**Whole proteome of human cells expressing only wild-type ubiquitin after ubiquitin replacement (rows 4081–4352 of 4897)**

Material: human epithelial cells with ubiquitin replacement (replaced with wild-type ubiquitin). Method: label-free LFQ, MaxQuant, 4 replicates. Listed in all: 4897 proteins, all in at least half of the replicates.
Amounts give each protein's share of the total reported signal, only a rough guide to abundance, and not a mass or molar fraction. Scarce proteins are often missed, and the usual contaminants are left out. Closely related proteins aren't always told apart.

Symbol,Protein,Amount (ppm),Found in
MGLL,Monoglyceride lipase,5.6,4/4
ADA,Adenosine deaminase,5.6,4/4
SGTB,Small glutamine-rich tetratricopeptide repeat-containing protein beta,5.6,4/4
CEBPB,CCAAT/enhancer-binding protein beta,5.6,4/4
MAPK14,Mitogen-activated protein kinase 14,5.6,4/4
FHL3,Four and a half LIM domains protein 3,5.5,4/4
RTN1,Reticulon-1,5.5,4/4
ABHD16A,Phosphatidylserine lipase ABHD16A,5.5,4/4
CCDC127,Coiled-coil domain-containing protein 127,5.5,4/4
CHID1,Chitinase domain-containing protein 1,5.5,4/4
TMEM237,Transmembrane protein 237,5.5,4/4
RAB9A/RAB9B,Ras-related protein Rab-9A,5.5,4/4
USP28,Ubiquitin carboxyl-terminal hydrolase 28,5.5,4/4
GTF2A2,Transcription initiation factor IIA subunit 2,5.5,4/4
DCTN6,Dynactin subunit 6,5.5,4/4
NKAPD1,Uncharacterized protein NKAPD1,5.5,4/4
WBP4,WW domain-binding protein 4,5.5,4/4
STAT6,Signal transducer and activator of transcription 6,5.5,4/4
TNFRSF10B,Tumor necrosis factor receptor superfamily member 10B,5.5,4/4
EFNB1,Ephrin-B1,5.5,4/4
SPINDOC,Spindlin interactor and repressor of chromatin-binding protein,5.5,4/4
GTPBP1,GTP-binding protein 1,5.5,4/4
OPA3,Optic atrophy 3 protein,5.4,4/4
MARK1/MARK3,Serine/threonine-protein kinase MARK1,5.4,4/4
COX19,Cytochrome c oxidase assembly protein COX19,5.4,4/4
MAP2K4,Dual specificity mitogen-activated protein kinase kinase 4,5.4,4/4
GGA3,ADP-ribosylation factor-binding protein GGA3,5.4,4/4
ARID4B,AT-rich interactive domain-containing protein 4B,5.4,4/4
METTL5,rRNA N(6)-adenosine-methyltransferase METTL5,5.4,4/4
PDZD11,PDZ domain-containing protein 11,5.4,4/4
COL6A1,Collagen alpha-1(VI) chain,5.4,4/4
SELENOK,Selenoprotein K,5.4,4/4
THAP11,THAP domain-containing protein 11,5.4,4/4
QPCTL,Glutaminyl-peptide cyclotransferase-like protein,5.3,4/4
EPHB4,Ephrin type-B receptor 4,5.3,4/4
PSMB10,Proteasome subunit beta type-10,5.3,4/4
ACBD5,Acyl-CoA-binding domain-containing protein 5,5.3,4/4
MAP4K5,Mitogen-activated protein kinase kinase kinase kinase 5,5.3,4/4
SCO2,"Protein SCO2 homolog, mitochondrial",5.3,4/4
OCLN,Occludin,5.3,4/4
TENM3,Teneurin-3,5.3,4/4
NCK2,Cytoplasmic protein NCK2,5.3,4/4
SETMAR,Histone-lysine N-methyltransferase SETMAR,5.3,4/4
ARRB2,Beta-arrestin-2,5.3,4/4
PKMYT1,Membrane-associated tyrosine- and threonine-specific cdc2-inhibitory kinase,5.3,4/4
UBTD1/UBTD2,Ubiquitin domain-containing protein 1,5.3,4/4
STX10,Syntaxin-10,5.3,4/4
CNOT3,CCR4-NOT transcription complex subunit 3,5.3,4/4
KIAA1143,Uncharacterized protein KIAA1143,5.3,4/4
SBNO1/SBNO2,Protein strawberry notch homolog 1,5.3,4/4
TBC1D10B,TBC1 domain family member 10B,5.3,4/4
POLR3E,DNA-directed RNA polymerase III subunit RPC5,5.3,4/4
KANSL2,KAT8 regulatory NSL complex subunit 2,5.3,4/4
MRPS21,Small ribosomal subunit protein bS21m,5.3,4/4
SNAP29,Synaptosomal-associated protein 29,5.3,4/4
MFF,Mitochondrial fission factor,5.3,4/4
GFM2,"Ribosome-releasing factor 2, mitochondrial",5.3,4/4
RPAP1,RNA polymerase II-associated protein 1,5.2,4/4
GSPT2,Eukaryotic peptide chain release factor GTP-binding subunit ERF3B,5.2,4/4
ARFGAP3,ADP-ribosylation factor GTPase-activating protein 3,5.2,4/4
LNPK,Endoplasmic reticulum junction formation protein lunapark,5.2,4/4
TRAF2,TNF receptor-associated factor 2,5.2,4/4
PTPRK,Receptor-type tyrosine-protein phosphatase kappa,5.2,4/4
HINT3,Adenosine 5'-monophosphoramidase HINT3,5.2,4/4
PIGU,GPI-anchor transamidase component PIGU,5.2,4/4
RBPJ,Recombining binding protein suppressor of hairless,5.2,4/4
OTUD4,OTU domain-containing protein 4,5.2,4/4
DMAC2,Distal membrane-arm assembly complex protein 2,5.2,4/4
APOO,MICOS complex subunit MIC26,5.2,4/4
DDX11L8/DDX11/DDX12P,Putative ATP-dependent DNA helicase DDX11-like protein 8,5.2,4/4
HGH1,Protein HGH1 homolog,5.2,4/4
USP1,Ubiquitin carboxyl-terminal hydrolase 1,5.2,4/4
MIOS,GATOR2 complex protein MIOS,5.2,4/4
CTNNAL1,Alpha-catulin,5.2,4/4
NSD3,Histone-lysine N-methyltransferase NSD3,5.2,4/4
VEZT,Vezatin,5.2,4/4
GUF1,"Translation factor GUF1, mitochondrial",5.1,4/4
MYADM,Myeloid-associated differentiation marker,5.1,4/4
SCARF2,Scavenger receptor class F member 2,5.1,4/4
ARMH3,Armadillo-like helical domain-containing protein 3,5.1,4/4
QTRT1,Queuine tRNA-ribosyltransferase catalytic subunit 1,5.1,4/4
TMEM41B,Transmembrane protein 41B,5.1,4/4
GTF2H3,General transcription factor IIH subunit 3,5.1,4/4
SERINC1,Serine incorporator 1,5.1,4/4
CNOT4,CCR4-NOT transcription complex subunit 4,5.1,4/4
PPM1B,Protein phosphatase 1B,5.1,4/4
CWC25,Pre-mRNA-splicing factor CWC25 homolog,5.1,4/4
LYRM4,LYR motif-containing protein 4,5.1,4/4
LETMD1,LETM1 domain-containing protein 1,5.1,4/4
KIF18B,Kinesin-like protein KIF18B,5.1,4/4
ASCC1,Activating signal cointegrator 1 complex subunit 1,5.1,4/4
LRRC14,Leucine-rich repeat-containing protein 14,5.1,4/4
OS9,Protein OS-9,5.1,4/4
MVD,Diphosphomevalonate decarboxylase,5.1,4/4
TMEM106B,Transmembrane protein 106B,5.1,4/4
FKBP14,Peptidyl-prolyl cis-trans isomerase FKBP14,5.1,4/4
DCP1B,mRNA-decapping enzyme 1B,5.1,4/4
USP4,Ubiquitin carboxyl-terminal hydrolase 4,5.1,4/4
SIN3B,Paired amphipathic helix protein Sin3b,5,4/4
FOXJ3,Forkhead box protein J3,5,4/4
POGLUT1,Protein O-glucosyltransferase 1,5,4/4
ASDURF,ASNSD1 upstream open reading frame protein,5,4/4
CLSPN,Claspin,5,4/4
PCNT,Pericentrin,5,4/4
COQ5,"2-methoxy-6-polyprenyl-1,4-benzoquinol methylase, mitochondrial",5,4/4
MAP1A,Microtubule-associated protein 1A,5,4/4
FSAF1,40S small subunit processome assembly factor 1,5,4/4
FMNL3,Formin-like protein 3,5,4/4
MRPS10,Small ribosomal subunit protein uS10m,5,4/4
TP53,Cellular tumor antigen p53,5,4/4
DAXX,Death domain-associated protein 6,5,4/4
STX8,Syntaxin-8,5,4/4
RBMX2,"RNA-binding motif protein, X-linked 2",5,4/4
THEM6,Protein THEM6,5,4/4
GMPR2,GMP reductase 2,5,4/4
RANBP9,Ran-binding protein 9,5,3/4
LPIN1,Phosphatidate phosphatase LPIN1,5,4/4
DERA,Deoxyribose-phosphate aldolase,4.9,4/4
HIKESHI,Protein Hikeshi,4.9,4/4
BACC1,BPTF-associated chromatin complex component 1,4.9,4/4
ZBTB11,Zinc finger and BTB domain-containing protein 11,4.9,4/4
XPR1,Solute carrier family 53 member 1,4.9,4/4
UXT,Protein UXT,4.9,4/4
JAK1,Tyrosine-protein kinase JAK1,4.9,4/4
PRMT7,Protein arginine N-methyltransferase 7,4.9,4/4
MRPL42,Large ribosomal subunit protein mL42,4.9,4/4
GDPD1,Lysophospholipase D GDPD1,4.9,4/4
RAB6B,Ras-related protein Rab-6B,4.9,3/4
WWP2,NEDD4-like E3 ubiquitin-protein ligase WWP2,4.9,4/4
TBC1D15,TBC1 domain family member 15,4.9,4/4
NDE1/NDEL1,Nuclear distribution protein nudE homolog 1,4.9,4/4
SOWAHC,Ankyrin repeat domain-containing protein SOWAHC,4.9,4/4
FCF1,rRNA-processing protein FCF1 homolog,4.8,4/4
SLC19A1,Reduced folate transporter,4.8,4/4
NCEH1,Neutral cholesterol ester hydrolase 1,4.8,4/4
TBC1D24,TBC1 domain family member 24,4.8,4/4
CRELD1,Protein disulfide isomerase CRELD1,4.8,4/4
ZNF697,Zinc finger protein 697,4.8,4/4
HSCB,Iron-sulfur cluster co-chaperone protein HscB,4.8,4/4
TAF2,Transcription initiation factor TFIID subunit 2,4.8,4/4
UBXN4,UBX domain-containing protein 4,4.8,4/4
CHMP3,Charged multivesicular body protein 3,4.8,4/4
ACD,Adrenocortical dysplasia protein homolog,4.8,4/4
CDCA3,Cell division cycle-associated protein 3,4.8,4/4
FBXL6,F-box/LRR-repeat protein 6,4.8,4/4
RABGGTB,Geranylgeranyl transferase type-2 subunit beta,4.8,4/4
GATB,"Glutamyl-tRNA(Gln) amidotransferase subunit B, mitochondrial",4.8,4/4
ACP2,Lysosomal acid phosphatase,4.8,4/4
MED28,Mediator of RNA polymerase II transcription subunit 28,4.7,4/4
ZBTB40,Zinc finger and BTB domain-containing protein 40,4.7,3/4
DOK1,Docking protein 1,4.7,4/4
SLMAP,Sarcolemmal membrane-associated protein,4.7,4/4
GPAT4,Glycerol-3-phosphate acyltransferase 4,4.7,4/4
CRCP,DNA-directed RNA polymerase III subunit RPC9,4.7,4/4
MYC,Myc proto-oncogene protein,4.7,4/4
FAM241B,Protein FAM241B,4.7,4/4
CBL,E3 ubiquitin-protein ligase CBL,4.7,4/4
PHACTR4,Phosphatase and actin regulator 4,4.7,4/4
SHMT1,"Serine hydroxymethyltransferase, cytosolic",4.7,4/4
IFI30,Gamma-interferon-inducible lysosomal thiol reductase,4.7,4/4
RHOT1,Mitochondrial Rho GTPase 1,4.7,4/4
LIMD1,LIM domain-containing protein 1,4.7,4/4
SETD3,Actin-histidine N-methyltransferase,4.7,4/4
ARK2N,Protein ARK2N,4.7,3/4
MTFR1L,Mitochondrial fission regulator 1-like,4.7,4/4
LRRC8E,Volume-regulated anion channel subunit LRRC8E,4.6,4/4
ZFY/ZFX,Zinc finger Y-chromosomal protein,4.6,4/4
VPS72,Vacuolar protein sorting-associated protein 72 homolog,4.6,4/4
ZMYM4,Zinc finger MYM-type protein 4,4.6,4/4
SPAG7,Sperm-associated antigen 7,4.6,4/4
FASTKD1,"FAST kinase domain-containing protein 1, mitochondrial",4.6,4/4
ZNFX1,NFX1-type zinc finger-containing protein 1,4.6,4/4
ARL2BP,ADP-ribosylation factor-like protein 2-binding protein,4.6,4/4
UNG,Uracil-DNA glycosylase,4.6,4/4
PARP9,Protein mono-ADP-ribosyltransferase PARP9,4.6,4/4
FAM114A2,Protein FAM114A2,4.6,4/4
RPUSD3,Mitochondrial mRNA pseudouridine synthase RPUSD3,4.6,4/4
ALKBH5,RNA demethylase ALKBH5,4.6,4/4
C1GALT1,Glycoprotein-N-acetylgalactosamine 3-beta-galactosyltransferase 1,4.6,4/4
ATF3,Cyclic AMP-dependent transcription factor ATF-3,4.6,4/4
RAB29,Ras-related protein Rab-7L1,4.6,4/4
GNA12,Guanine nucleotide-binding protein subunit alpha-12,4.6,4/4
TRIM27,Zinc finger protein RFP,4.6,4/4
PRPS2,Ribose-phosphate pyrophosphokinase 2,4.6,4/4
B3GAT3,Galactosylgalactosylxylosylprotein 3-beta-glucuronosyltransferase 3,4.5,4/4
METTL16,RNA N(6)-adenosine-methyltransferase METTL16,4.5,4/4
DNPH1,5-hydroxymethyl-dUMP N-hydrolase,4.5,4/4
SMAD5/SMAD1,Mothers against decapentaplegic homolog 5,4.5,4/4
FRMD5,FERM domain-containing protein 5,4.5,4/4
ZNF114,Zinc finger protein 114,4.5,4/4
CNTNAP1,Contactin-associated protein 1,4.5,4/4
TMEM192,Transmembrane protein 192,4.5,4/4
ANAPC4,Anaphase-promoting complex subunit 4,4.5,4/4
FAM20B,Glycosaminoglycan xylosylkinase,4.5,4/4
PPA2,"Inorganic pyrophosphatase 2, mitochondrial",4.5,4/4
TRIM3,Tripartite motif-containing protein 3,4.5,4/4
ANKFY1,Rabankyrin-5,4.5,4/4
PPIC,Peptidyl-prolyl cis-trans isomerase C,4.5,4/4
ATL1,Atlastin-1,4.5,4/4
PCCB,"Propionyl-CoA carboxylase beta chain, mitochondrial",4.5,4/4
CDC42EP2,Cdc42 effector protein 2,4.5,4/4
DPYSL4,Dihydropyrimidinase-related protein 4,4.5,4/4
SHKBP1/KCTD3,SH3KBP1-binding protein 1,4.5,4/4
ZNF668,Zinc finger protein 668,4.5,4/4
TBP/TBPL2,TATA-box-binding protein,4.5,3/4
CHMP2B,Charged multivesicular body protein 2b,4.5,4/4
CENPC,Centromere protein C,4.5,4/4
RYBP,RING1 and YY1-binding protein,4.5,4/4
KLF16,Krueppel-like factor 16,4.4,4/4
KAT8,Histone acetyltransferase KAT8,4.4,4/4
CLCN7,H(+)/Cl(-) exchange transporter 7,4.4,4/4
USP34,Ubiquitin carboxyl-terminal hydrolase 34,4.4,4/4
ARL8A,ADP-ribosylation factor-like protein 8A,4.4,4/4
USF1/USF2,Upstream stimulatory factor 1,4.4,4/4
ASAP1,"Arf-GAP with SH3 domain, ANK repeat and PH domain-containing protein 1",4.4,4/4
CDC7,Cell division cycle 7-related protein kinase,4.4,3/4
TRAF6,TNF receptor-associated factor 6,4.4,4/4
NVL,Nuclear valosin-containing protein-like,4.4,4/4
ABAT,"4-aminobutyrate aminotransferase, mitochondrial",4.4,3/4
ABCC4,ATP-binding cassette sub-family C member 4,4.4,4/4
ZC3H7A,Zinc finger CCCH domain-containing protein 7A,4.4,4/4
ISCA2,"Iron-sulfur cluster assembly 2 homolog, mitochondrial",4.4,4/4
WDR59,GATOR2 complex protein WDR59,4.4,4/4
CBR4,3-oxoacyl-[acyl-carrier-protein] reductase,4.4,4/4
RANBP10,Ran-binding protein 10,4.4,4/4
MED30,Mediator of RNA polymerase II transcription subunit 30,4.4,4/4
OASL,2'-5'-oligoadenylate synthase-like protein,4.4,4/4
SNAPC1,snRNA-activating protein complex subunit 1,4.4,4/4
MFSD10,Major facilitator superfamily domain-containing protein 10,4.3,3/4
CLDND1,Claudin domain-containing protein 1,4.3,4/4
WDR4,tRNA (guanine-N(7)-)-methyltransferase non-catalytic subunit WDR4,4.3,4/4
SNX17,Sorting nexin-17,4.3,4/4
PAPOLA,Poly(A) polymerase alpha,4.3,4/4
DDX19B/DDX19A,ATP-dependent RNA helicase DDX19B,4.3,4/4
DDAH1,"N(G),N(G)-dimethylarginine dimethylaminohydrolase 1",4.3,4/4
RABL6,Rab-like protein 6,4.3,4/4
SIX4,Homeobox protein SIX4,4.3,4/4
C1GALT1C1,C1GALT1-specific chaperone 1,4.3,4/4
MRM2,"rRNA methyltransferase 2, mitochondrial",4.3,4/4
EVPL,Envoplakin,4.3,4/4
SPECC1,Cytospin-B,4.3,4/4
CENPK,Centromere protein K,4.3,4/4
TAB1,TGF-beta-activated kinase 1 and MAP3K7-binding protein 1,4.2,4/4
PREPL,Prolyl endopeptidase-like,4.2,4/4
VPS41,Vacuolar protein sorting-associated protein 41 homolog,4.2,4/4
RBM38/RBM24,RNA-binding protein 38,4.2,4/4
NSMCE4A,Non-structural maintenance of chromosomes element 4 homolog A,4.2,4/4
TLE5,TLE family member 5,4.2,4/4
PTP4A1,Protein tyrosine phosphatase type IVA 1,4.2,4/4
AMD1,S-adenosylmethionine decarboxylase proenzyme,4.2,4/4
NHSL2,NHS-like protein 2,4.2,4/4
CMTM6,CKLF-like MARVEL transmembrane domain-containing protein 6,4.2,4/4
TAGLN,Transgelin,4.2,4/4
LRRC42,Leucine-rich repeat-containing protein 42,4.2,4/4
ALG9,"Alpha-1,2-mannosyltransferase ALG9",4.2,4/4
FPGS,"Folylpolyglutamate synthase, mitochondrial",4.2,4/4
THG1L,Probable tRNA(His) guanylyltransferase,4.2,4/4
MKRN2,E3 ubiquitin-protein ligase makorin-2,4.2,4/4
DGUOK,"Deoxyguanosine kinase, mitochondrial",4.2,4/4
SLC35E1,Solute carrier family 35 member E1,4.1,4/4
KDSR,3-ketodihydrosphingosine reductase,4.1,4/4
TRADD,Tumor necrosis factor receptor type 1-associated DEATH domain protein,4.1,4/4
FN3KRP,Ketosamine-3-kinase,4.1,4/4
MAGEA11,Melanoma-associated antigen 11,4.1,4/4
PDLIM3,PDZ and LIM domain protein 3,4.1,4/4
UBE2Q1,Ubiquitin-conjugating enzyme E2 Q1,4.1,4/4
MSMO1,Methylsterol monooxygenase 1,4.1,3/4
VPS25,Vacuolar protein-sorting-associated protein 25,4.1,4/4
HERC4,Probable E3 ubiquitin-protein ligase HERC4,4.1,4/4
ERG28,Ergosterol biosynthetic protein 28 homolog,4.1,4/4
KIF21B/KIF27/KIF7,Kinesin-like protein KIF21B,4.1,4/4
GABPB1,GA-binding protein subunit beta-1,4.1,4/4